## DNAH6 – Dynein axonemal heavy chain 6 in Homo sapiens

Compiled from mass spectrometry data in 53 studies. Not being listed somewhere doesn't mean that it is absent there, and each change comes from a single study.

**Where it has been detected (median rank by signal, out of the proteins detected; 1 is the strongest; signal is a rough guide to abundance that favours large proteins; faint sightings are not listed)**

- AMO-1 cells: no. 330 of 5300 (1 study)
- thyroid: no. 390 of 1900 (1 study)
- sperm: no. 840 of 3300 (8 studies, middle half 700 to 1300)
- trophectoderm-like cells: no. 1500 of 8600 (1 study)
- fibroblastic foci: no. 860 of 2700 (1 study)
- intestinal organoid monolayers: no. 1500 of 6300 (1 study)
- intestinal organoid monolayers (Homo sapiens with microbial community): no. 1600 of 6300 (1 study)
- honeycomb cyst airway: no. 1200 of 3500 (1 study)
- nasal epithelium ALI culture: no. 1500 of 4300 (1 study)
- nasal epithelium ALI culture (Homo sapiens with Severe acute respiratory syndrome coronavirus 2): no. 1500 of 4300 (1 study)
- small airway: no. 1200 of 2600 (1 study)
- SW1463 cells: no. 2300 of 8600 (1 study)
- VL-17A cells: no. 1900 of 6100 (1 study)
- BeWo b30 cells: no. 1500 of 3400 (1 study)
- OVCAR-8 cells: no. 2100 of 6000 (1 study)
- macrophages: no. 1700 of 3900 (1 study)
- bronchoalveolar lavage fluid: no. 2300 of 4600 (1 study)
- dermal fibroblasts: no. 3000 of 7500 (2 studies, 2100 to 3900)
- placenta: no. 1800 of 2500 (1 study)
- esophagus: no. 2100 of 3400 (1 study)
- PEO1 cells: no. 3200 of 6300 (1 study)
- SEM cells: no. 3700 of 8100 (1 study)
- bronchial epithelial cells: no. 2500 of 3700 (1 study)
- myotubes: no. 3200 of 4800 (1 study)
- OVCAR-3 cells: no. 4000 of 7300 (1 study)
- U2OS cells: no. 3600 of 5600 (2 studies, 2600 to 4500)
- HFFF-TERT fibroblasts (Homo sapiens with Vaccinia virus): no. 4200 of 7200 (1 study)
- HFFF-TERT fibroblasts: no. 4200 of 7000 (1 study)
- SW620 cells: no. 4400 of 6800 (1 study)
- PC-3 cells: no. 4800 of 7700 (2 studies, 3900 to 5600)
- KM12C cells: no. 4500 of 6800 (1 study)
- pancreatic cancer cells: no. 4400 of 6300 (1 study)
- A673 cells: no. 4400 of 6300 (1 study)
- MAST109 cells: no. 5400 of 8700 (1 study)
- Mast97 cells: no. 5500 of 8700 (1 study)
- SH-SY5Y cells: no. 5600 of 8700 (3 studies, 250 to 5800)
- SW480 cells: no. 5600 of 8000 (2 studies, 4800 to 6400)
- Merkel cell carcinoma xenograft tumor (Homo sapiens with Mus musculus): no. 7300 of 11000 (1 study)

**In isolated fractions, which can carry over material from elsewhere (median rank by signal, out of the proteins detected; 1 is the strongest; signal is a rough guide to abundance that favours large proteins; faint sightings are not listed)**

- H69AR cells, membranes: no. 180 of 830 (1 study)
- Jurkat cells, extracellular vesicles: no. 1400 of 4600 (1 study)

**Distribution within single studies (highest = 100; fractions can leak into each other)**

- bone cancer cell lines 100, autonomic ganglia cancer cell lines 84, soft tissue cancer cell lines 39, stomach cancer cell lines 35, down to thyroid cancer cells 14
- fractions of MDA-MB-231 cells: small extracellular vesicles 100, motile vesicles 59

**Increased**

- human A673 Ewing sarcoma cells | 3D culture vs 2D adherent culture, control shGFP cells | 1.7-fold (n=3)
- human neocortex-derived neuroepithelial stem cell cultures | 120 days of differentiation vs undifferentiated stem cells | 3.5-fold (n=2)
- human OVCAR3 ovarian cancer cells | wheldone (1 µM, 24 h) vs DMSO | 1.7-fold (n=3)
- human PC3 cells | compound T (48 h) vs DMSO | 1.5-fold (n=3)

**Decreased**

- laser-microdissected epithelial cells from human fallopian tube lesions and high-grade serous carcinoma | p53 signature vs FOXJ1-negative epithelium | quantified only in FOXJ1 negative (n=5)
- laser-microdissected epithelial cells from human fallopian tube lesions and high-grade serous carcinoma | invasive carcinoma vs FOXJ1-negative epithelium | 3.2-fold (n=6)
- human induced pluripotent stem cells differentiated into keratinocytes in culture | day 17 of differentiation vs day 0 | 2.4-fold (n=5)
- early-stage non-small cell lung cancer tumours | large cell carcinoma vs adenocarcinoma | 2.3-fold (n=22)

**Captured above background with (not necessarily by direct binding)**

- streptavidin pull-downs from human HEK293T (Flp-In T-REx 293) cells with tetracycline-induced expression of the biotin ligase BirA*, grown with biotin | PSMA4-BirA* pull-down vs BirA* alone | 6.9-fold (n=4)
- anti-GFP pull-downs from human Hep3B hepatocellular carcinoma cells | NS1 T585E-GFP pull-down vs GFP alone | 3.2-fold (n=4)

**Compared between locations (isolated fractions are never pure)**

- laser-microdissected epithelial cells from human fallopian tube lesions and high-grade serous carcinoma | FOXJ1-positive vs FOXJ1-negative epithelium | 2.1-fold higher (n=25)
- extracellular vesicles from human MDA-MB-231 breast cancer cells | MoVes vs small EVs | 1.6-fold lower (n=3)

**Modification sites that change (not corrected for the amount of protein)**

- S1679 phosphorylation (Q9C0G6): human OVCAR5 ovarian cancer cells | cisplatin for 24 h vs untreated, V5 control cells | 2.6-fold lower (n=4)
- S1679 phosphorylation (Q9C0G6): human OVCAR5 ovarian cancer cells | cisplatin for 24 h vs untreated, V5-CT45 cells | 2.5-fold lower (n=4)
- Y234 phosphorylation (Q9C0G6): human Jurkat T cells | activation for 6 h vs unstimulated | 1.7-fold lower (n=3)